**HLCS – Biotin--protein ligase in Homo sapiens**

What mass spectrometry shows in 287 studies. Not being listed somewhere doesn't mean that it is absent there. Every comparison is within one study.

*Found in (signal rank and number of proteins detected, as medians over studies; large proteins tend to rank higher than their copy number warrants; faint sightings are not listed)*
HEK293T cells (Homo sapiens with Severe acute respiratory syndrome coronavirus 2) — rank 490 of 5200 (1 study)
iPSC-derived midbrain progenitor cells — rank 570 of 6700 (1 study)
right atrial appendage — rank 710 of 3900 (1 study)
HEK293 Flp-In cells — rank 1500 of 8400 (1 study)
Flp-In 293 cells — rank 1600 of 7700 (1 study)
soleus muscle — rank 1400 of 5800 (1 study)
GP2d cells — rank 1600 of 6200 (1 study)
DAOY cells — rank 1800 of 7000 (1 study)
SK-MEL-28 cells — rank 2400 of 11000 (1 study)
Ishikawa cells — rank 1800 of 5400 (2 studies, 740 to 2800)
prostate cancer organoids — rank 2300 of 7100 (1 study)
iPSC-derived astrocytes (Homo sapiens with JC polyomavirus) — rank 2500 of 7600 (1 study)
SW620 cells — rank 2500 of 6800 (3 studies, 1800 to 3400)
sperm — rank 2200 of 5000 (3 studies, 1700 to 3400)
VCaP cells — rank 2600 of 7100 (1 study)
DLD-1 cells — rank 2800 of 7800 (4 studies, 1700 to 3500)
MDA-MB-468 cells — rank 3000 of 8800 (2 studies, 2800 to 3200)
LS180 cells — rank 3300 of 11000 (1 study)
KM12SM cells — rank 2700 of 6700 (1 study)
iPSC-derived retinal pigment epithelium — rank 2900 of 7600 (1 study)
T-REx-293 cells — rank 2800 of 7100 (2 studies, 2100 to 3600)
prostate tumor orthograft (Homo sapiens with Mus musculus) — rank 1800 of 2700 (1 study)
SNU-C5 cells (Homo sapiens with Escherichia coli) — rank 3300 of 9100 (1 study)
PC-3 cells — rank 3000 of 7500 (4 studies, 2300 to 4000)
neural stem cells — rank 3200 of 8400 (2 studies, 2800 to 3600)
SNU-C5 cells — rank 3200 of 8000 (1 study)
iPSC-derived dopaminergic neurons — rank 3300 of 8800 (1 study)
MCF7 and T47D cells — rank 3100 of 7400 (1 study)
NCI-H660 cells — rank 3500 of 9500 (1 study)
KM12C cells — rank 2900 of 6800 (1 study)
1321N1 cells — rank 3700 of 11000 (1 study)
H441 cells — rank 3200 of 7700 (2 studies, 2800 to 3600)
cervical squamous cell carcinoma cells — rank 3000 of 6300 (1 study)
HEK293 cells — rank 3100 of 7200 (22 studies, middle half 2600 to 4000)
DU145 cells — rank 2900 of 6200 (2 studies, 2300 to 3600)
glioma stem cells — rank 3500 of 8500 (2 studies, 3100 to 3900)
SiHa cells (Homo sapiens with Human papillomavirus type 16) — rank 2400 of 3900 (1 study)
Flp-In T-REx 293 cells — rank 3500 of 8300 (1 study)
H460 cells — rank 3100 of 6500 (1 study)
BT40 cells — rank 2600 of 4600 (1 study)
HCT-15 cells — rank 2800 of 5400 (1 study)
breast tumor — rank 3200 of 6700 (1 study)
A375R cells — rank 2900 of 5600 (1 study)
iPSC-derived neural cells — rank 3600 of 8300 (1 study)
cardiac organoids — rank 3200 of 6600 (1 study)
HEK293T cells — rank 3400 of 7100 (20 studies, middle half 2300 to 4100)
cerebral cortex — rank 3100 of 6100 (2 studies, 2600 to 3700)
ovarian clear cell carcinoma cells — rank 3200 of 6100 (1 study)
GSC456 glioblastoma stem cells — rank 3400 of 7000 (1 study)
SaOS-2 cells — rank 3400 of 7000 (1 study)
mesangial cells — rank 3400 of 6800 (1 study)
kidney tubular epithelial cells — rank 3900 of 9200 (1 study)
pancreatic neuroendocrine neoplasm — rank 3400 of 7000 (1 study)
SK-MEL-147 cells — rank 3700 of 8000 (1 study)
colorectal cancer organoids — rank 3300 of 6200 (1 study)
NB1 cells — rank 3800 of 8300 (2 studies, 3300 to 4300)
D283 Med cells — rank 4000 of 9600 (1 study)
germinal vesicle oocytes — rank 3200 of 6000 (1 study)
melanoma cells — rank 3600 of 7400 (1 study)
HT-1080 cells — rank 3900 of 8900 (1 study)
cerebral organoids — rank 3600 of 7500 (3 studies, 3100 to 4900)
LS174T cells — rank 3200 of 6000 (1 study)
hESC-derived organoids — rank 3600 of 7200 (1 study)
LNCaP AI cells — rank 3500 of 6700 (1 study)
SW480 cells — rank 3800 of 7900 (5 studies, 2300 to 4600)
NT2-D1 cells — rank 3000 of 5000 (1 study)
hippocampus — rank 3100 of 5300 (1 study)
K562 cells — rank 3500 of 6900 (17 studies, middle half 3200 to 4100)
embryoid bodies — rank 3600 of 7200 (1 study)
iPSC-derived neuronal cells — rank 3700 of 7600 (1 study)
LNCaP cells — rank 3700 of 7400 (2 studies, 3400 to 4000)
RKO cells — rank 3600 of 7100 (4 studies, 2300 to 4300)
PSN1 cells — rank 4100 of 8900 (1 study)
AsPC-1 cells — rank 3500 of 6700 (1 study)
iPSC-derived myoblasts — rank 3300 of 5700 (1 study)
neural progenitor cells — rank 3800 of 7500 (2 studies, 3700 to 3900)
retinal pigment epithelium — rank 3700 of 7100 (1 study)
CA1 region of hippocampus — rank 3200 of 5300 (1 study)
NCI-H2030 cells — rank 3500 of 6200 (1 study)
COR-L24 cells — rank 4100 of 8500 (1 study)
foreskin fibroblasts — rank 3800 of 7200 (1 study)
NCI-H1975 cells — rank 3900 of 7900 (1 study)
U937 cells — rank 3800 of 7300 (1 study)
U2OS cells — rank 4300 of 9300 (2 studies, 3400 to 5200)
HFFF-TERT fibroblasts (Homo sapiens with human cytomegalovirus) — rank 3800 of 7300 (1 study)
A2780 cells — rank 3800 of 7300 (1 study)
prefrontal cortex — rank 4200 of 8500 (1 study)
MRC-5 cells (Homo sapiens with Simian adenovirus Y25 with Severe acute respiratory syndrome coronavirus 2) — rank 3500 of 5900 (1 study)
BT-20 cells — rank 4100 of 8100 (1 study)
HCCLM3 cells — rank 3500 of 5800 (1 study)
fibroblasts (Homo sapiens with Murine respirovirus) — rank 3900 of 7300 (1 study)
MRC-5 cells — rank 3500 of 5900 (1 study)
A431 cells — rank 4100 of 7900 (1 study)
SUM159PT cells — rank 3800 of 6800 (2 studies, 3200 to 4500)
T47D cells — rank 3700 of 6200 (2 studies, 3600 to 3800)
perirhinal cortex — rank 3300 of 4900 (1 study)
substantia nigra — rank 3400 of 5200 (1 study)
SW1463 cells — rank 4400 of 8600 (1 study)
brain — rank 3500 of 5500 (2 studies, 3000 to 4000)
prostate cancer cells — rank 4700 of 9600 (1 study)
MFM223 and MDA-MB-231 cells — rank 4000 of 6900 (1 study)
cultured adipocytes — rank 3700 of 6000 (1 study)
OVCAR-8 cells — rank 3900 of 6600 (1 study)
iPSC-derived neurons — rank 4300 of 8200 (2 studies, 3400 to 5300)
testis — rank 3600 of 5700 (1 study)
NCI-H929 cells — rank 4400 of 8500 (1 study)
entorhinal cortex — rank 3300 of 4800 (1 study)
hTERT RPE-1 cells — rank 4300 of 7800 (2 studies)
white matter — rank 4100 of 6900 (1 study)
THP-1 macrophages (Homo sapiens with Vaccinia virus) — rank 4200 of 7200 (1 study)
midbrain organoids — rank 3900 of 6300 (1 study)
HCT116 cells — rank 4300 of 7600 (8 studies, middle half 3800 to 4700)
glioblastoma cells — rank 4200 of 7200 (1 study)
MDA-MB-231 cells — rank 4800 of 9300 (5 studies, 4400 to 6000)
anterior lens capsule — rank 3700 of 5500 (1 study)
TT cells — rank 4500 of 8100 (1 study)
MCF7 cells — rank 4500 of 8000 (7 studies, 3100 to 5600)
T-ALL cells — rank 4300 of 7500 (1 study)
THP-1 macrophages — rank 4200 of 7100 (1 study)
liver metastasis — rank 4200 of 7000 (1 study)
LS1034 cells — rank 4500 of 7900 (1 study)
Hs 578T cells — rank 3800 of 5800 (1 study)
BLM cells — rank 4400 of 7700 (1 study)
choroid plexus organoids — rank 4000 of 6300 (1 study)
A-498 cells — rank 4400 of 7400 (1 study)
colon goblet cells — rank 4200 of 6800 (1 study)
fibroblasts — rank 4400 of 7500 (2 studies, 4000 to 4800)
MM.1S cells — rank 4200 of 7000 (3 studies, 3600 to 4300)
tumor — rank 4000 of 6200 (1 study)
LM2 cells — rank 4400 of 7400 (1 study)
1BR3-hTERT cells — rank 4400 of 7400 (1 study)
MIA PaCa-2 cells — rank 4300 of 6900 (4 studies, 3200 to 4800)
HT-29 cells — rank 4700 of 8300 (4 studies, 3600 to 5000)
Ewing sarcoma cells — rank 4400 of 7300 (1 study)
induced neurons — rank 4500 of 7600 (3 studies, 3000 to 5900)
jejunal enteroids — rank 4300 of 6700 (1 study)
adrenal gland — rank 4300 of 6900 (2 studies, 3900 to 4700)
BT-549 cells — rank 4400 of 7200 (2 studies, 4300 to 4600)
A549 cells — rank 4500 of 7500 (9 studies, middle half 4300 to 5100)
A375 cells — rank 4500 of 7200 (4 studies, 2600 to 5100)
lung — rank 5200 of 9800 (2 studies, 4900 to 5600)
NALM-6 cells — rank 4800 of 8100 (1 study)
ovarian tumor — rank 5000 of 8900 (1 study)
OECM-1 cells — rank 4300 of 6700 (1 study)
U-87 MG cells — rank 4700 of 7900 (2 studies, 4500 to 5000)
HepG2 cells — rank 4800 of 8200 (5 studies, 2000 to 5600)
Jurkat cells — rank 4700 of 7700 (5 studies, 4200 to 5600)
embryonic stem cells — rank 5200 of 9300 (2 studies, 5100 to 5200)
LPS141 cells — rank 4400 of 6600 (1 study)
MV4-11 cells — rank 4900 of 8400 (2 studies, 4500 to 5300)
PANC-1 cells — rank 4600 of 7200 (2 studies, 3600 to 5500)
induced pluripotent stem cells — rank 4800 of 7800 (6 studies, 4400 to 6400)
AML cells — rank 4400 of 6600 (1 study)
SK-MEL-2 cells — rank 4400 of 6600 (1 study)
iPSC-derived astrocytes — rank 4500 of 6900 (3 studies, 1100 to 4700)
lymphoma cell lines — rank 5200 of 9100 (1 study)
Merkel cell carcinoma xenograft tumor (Homo sapiens with Mus musculus) — rank 5700 of 11000 (1 study)
SH-SY5Y cells — rank 5200 of 9000 (6 studies, 3800 to 5400)
22Rv1 cells — rank 4500 of 6700 (3 studies, 3900 to 4600)
Huh7 cells — rank 5500 of 9800 (3 studies, 4200 to 5600)
QBI-293 cells — rank 4600 of 7000 (1 study)
cancer-associated fibroblasts — rank 4400 of 6400 (1 study)
WM239A cells — rank 4700 of 7100 (1 study)
breast — rank 4800 of 7300 (1 study)
mesenchymal stem cells — rank 4900 of 7500 (1 study)
iPSC-derived cardiac cells — rank 4700 of 6800 (1 study)
cultured breast cell line — rank 4700 of 6900 (1 study)
medulloblastoma — rank 4800 of 7200 (1 study)
ARPE-19 cells — rank 5200 of 8300 (1 study)
MCF10A cells — rank 4900 of 7400 (3 studies, 3500 to 4900)
HAP1 cells — rank 4900 of 7400 (4 studies, 4000 to 5800)
skin fibroblasts — rank 4900 of 7300 (2 studies, 3700 to 6200)
NCI-H1568 cells — rank 4900 of 7200 (1 study)
valve interstitial cells — rank 5000 of 7600 (1 study)
293T cells — rank 5000 of 7600 (1 study)
293T cells (Homo sapiens with Severe acute respiratory syndrome coronavirus 2) — rank 5100 of 7600 (1 study)
trophectoderm-like cells — rank 5500 of 8600 (1 study)
endothelial colony forming cells — rank 5400 of 8300 (1 study)
RC-K8 cells — rank 5300 of 7800 (1 study)
Huh7 cells (Homo sapiens with Severe acute respiratory syndrome coronavirus 2) — rank 5300 of 7600 (1 study)
MAST109 cells — rank 5700 of 8700 (1 study)
OPM-2 cells — rank 5500 of 8100 (1 study)
MEL202 R625G-DEG cells — rank 5400 of 7900 (1 study)
KCNR cells — rank 5900 of 8700 (1 study)
Mast97 cells — rank 5900 of 8700 (1 study)
cultured cancer cells — rank 5800 of 8300 (1 study)
iPSC-derived cardiomyocytes — rank 6900 of 11000 (1 study)
colorectal tumor — rank 6600 of 10000 (1 study)
iPSC-derived macrophages — rank 6300 of 9100 (1 study)

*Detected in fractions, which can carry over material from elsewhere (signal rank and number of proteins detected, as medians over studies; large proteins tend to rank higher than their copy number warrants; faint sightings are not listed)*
HEK293 cells, cytosol — rank 730 of 3500 (1 study)

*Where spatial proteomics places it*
cytosol — Flp-In 293 cells, HEK293 cells, SGBS preadipocytes

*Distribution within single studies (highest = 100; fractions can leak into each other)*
MDA-MB-468 cells 100, MDA-MB-231 cells 78, HCC2157 cells 77, BT-549 cells 68, down to MDA-MB-453 cells 52
RKO cells 100, HT-29 cells 58, induced pluripotent stem cells 45
NALM-16 cells 100, MHH-CALL-2 cells 95, KARPAS-45 cells 74, MOLT-13 cells 70, down to COG-LL-319h cells 30
TALL-104 cells 100, NALM-16 cells 98, CCRF-CEM cells 58, CCRF-SB cells 56, down to NALL-1 cells 34
COR-L24 cells 100, TT cells 71, SU.86.86 cells 10, KYSE-270 cells 10
HEK293T cells 100, HCT116 cells 71, RPE1 cells 68, U2OS cells 31
NCI-H2030 cells 100, SK-MEL-2 cells 92, LPS141 cells 82, SK-MEL-147 cells 78, down to Jurkat cells 42
MIA PaCa-2 cells 100, AsPC-1 cells 97, PANC-1 cells 75, Panc 10.05 cells 32, down to SW1990 cells 20
fractions of neural stem cells: cytosol 100, whole 81, nucleus 27
MOLM-16 cells 100, K562 cells 48, NOMO-1 cells 31

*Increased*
embryoid bodies vs iPSCs — embryoid bodies differentiated from human hi12 iPSCs vs human hi12 induced pluripotent stem cells — 1.6× (n=3)
Tim8b knockout vs wild type, both untreated — human HEK293 cells — 1.6× (n=3)
PSTK knockout vs wild type, both treated with BSO — human HT-1080 cells — 1.9× (n=5)
day 1 vs day 0 of neuronal differentiation — H9 human embryonic stem cells differentiating into induced neurons by NGN2 induction — 1.4× (n=2)
day 2 vs day 0 of neuronal differentiation — H9 human embryonic stem cells differentiating into induced neurons by NGN2 induction — 1.9× (n=2)
day 4 vs day 0 of neuronal differentiation — H9 human embryonic stem cells differentiating into induced neurons by NGN2 induction — 2.2× (n=2)
day 6 vs day 0 of neuronal differentiation — H9 human embryonic stem cells differentiating into induced neurons by NGN2 induction — 2.3× (n=2); this study has 3 more such comparisons
day 14 of neuronal induction vs undifferentiated iPSCs — human iPSC-derived cells carrying doxycycline-inducible NGN2, cultured feeder-free — 2× (n=3)
pro-fibrotic conditions (no bFGF, higher seeding density) vs control (bFGF) — decellularized extracellular matrix deposited by iPSC-derived cardiac fibroblasts — 2.6× (n=3)
day 3 of neuronal differentiation vs undifferentiated iPSCs — human KOLF2.1J iPSCs differentiated into neurons in culture — 1.7× (n=5)
day 14 of neuronal differentiation vs undifferentiated iPSCs — human KOLF2.1J iPSCs differentiated into neurons in culture — 1.7× (n=5)
day 21 of neuronal differentiation vs undifferentiated iPSCs — human KOLF2.1J iPSCs differentiated into neurons in culture — 1.7× (n=5)
PUM2 siRNA vs non-targeting siRNA — human KGN granulosa tumor cells — 1.6× (n=3)
compound T (48 h) vs DMSO — human LNCaP cells — 1.5× (n=3)
long-term estrogen deprivation vs parental regular medium — human MCF7 breast cancer cells — 1.6× (n=3)
PC3 prostate cancer cells vs benign RWPE-1 cells, both in MEM — human PC3 prostate cancer cells vs human RWPE-1 benign prostate epithelial cells — 4.8× (n=3)
day 3 vs day 0 of neuronal induction, 2D culture — human ReNcell neural stem cells differentiated into neurons — 1.4× (n=2)
day 8 vs day 0 of neuronal induction, 2D culture — human ReNcell neural stem cells differentiated into neurons — 1.6× (n=2)
day 18 vs day 0 of neuronal induction, 2D culture — human ReNcell neural stem cells differentiated into neurons — 1.6× (n=2)
differentiated vs undifferentiated, wild type — human SH-SY5Y neuroblastoma cells — 1.5× (n=3)
SW620 vs SW480 cells — human SW620 colorectal adenocarcinoma cells vs human SW480 colorectal adenocarcinoma cells — 1.6× (n=3)

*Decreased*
SARS-CoV-2 infection vs mock — primary human brain astrocytes cultured from healthy cortical tissue — 1.5× (n=3)
cerebral amyloid angiopathy vs non-demented controls (Braak 0-3) — frontal cortex tissue homogenates from human donors — quantified only in Control (n=5)
tamoxifen-resistant (TAMR) vs parental, both serum-starved and unstimulated — human MCF7 breast cancer cells — 1.9× (n=3)
tamoxifen-resistant (TAMR) cells with 4-hydroxytamoxifen vs parental cells in normal medium — human MCF7 breast cancer cells — 1.8× (n=3)
5 uM brequinar (24 h) vs DMSO — human PaTu-8902 pancreatic cancer cells — 1.4× (n=3)
long-term endurance training vs untrained, in men — vastus lateralis skeletal muscle of adult men — 1.5× (n=9)

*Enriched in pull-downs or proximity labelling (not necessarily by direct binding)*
BioID2-CRBN pull-down vs control — streptavidin pull-downs of biotinylated proteins from cultured human epithelial cells expressing BioID2 constructs — 2.9× (n=5)
miniTurbo-NEDD4-1 proximity labeling vs miniTurbo alone — streptavidin pull-downs of biotinylated proteins from human T-REx Flp-In HEK293 cells expressing Flag-miniTurbo — 2.1× (n=2)

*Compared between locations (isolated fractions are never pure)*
nucleus vs cytosol, resting cells — Homo sapiens CD4+ T cells — 1.8× lower (n=3)
membrane/organelle fraction vs cytosol, resting cells — Homo sapiens CD4+ T cells — 1.6× lower (n=3)
fibroblasts vs iPSCs — Homo sapiens — 1.6× higher (n=3)
foreskin fibroblasts vs H9 embryonic stem cells — Homo sapiens — 1.4× higher (n=3)
HCT116 vs HCT15 cells, both with BSA vehicle — Homo sapiens — 2.1× lower (n=6)
microsomes vs cell lysate — human HEK293T cells expressing cleavable epitope-tagged REEP5 — 1.4× lower (n=3)
microsomes vs cell lysate — human HEK293T cells expressing cleavable epitope-tagged SEC61b — 1.5× lower (n=3)
nucleus vs whole cell input — human neural stem cells — 2.9× lower (n=4)
nucleus vs cytosol — human neural stem cells — 3.7× lower (n=4)
RKO cells vs iPSCs — Homo sapiens — 2.2× higher (n=3)

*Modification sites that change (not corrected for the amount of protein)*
S124 phosphorylation (P50747): 8 days vs 0 min of differentiation — human pluripotent stem cells differentiating into cerebral organoids — 1.5× higher (n=4)
S79 phosphorylation (P50747): bFGF (50 ng/ml, 5 min) vs PBS, both with Prostetin pretreatment — human D425 medulloblastoma cells — 1.4× higher (n=3)
S79 phosphorylation (P50747): MRTX1257 (24 h) vs DMSO — human NCI-H358 lung cancer cells — 2.3× lower (n=4)
S79 phosphorylation (P50747): 4 days vs 0 min of differentiation — human pluripotent stem cells differentiating into cerebral organoids — 2.7× higher (n=4)
S79 phosphorylation (P50747): 8 days vs 0 min of differentiation — human pluripotent stem cells differentiating into cerebral organoids — 2.8× higher (n=4)
S79 phosphorylation (P50747): LB-100 (4 µM, 12 h) vs untreated — human SW-480 colorectal adenocarcinoma cells — 1.6× higher (n=4)
S83 phosphorylation (P50747): USP7 inhibitor (2 h) vs untreated — human retinal pigment epithelial cells — 1.5× higher (n=3)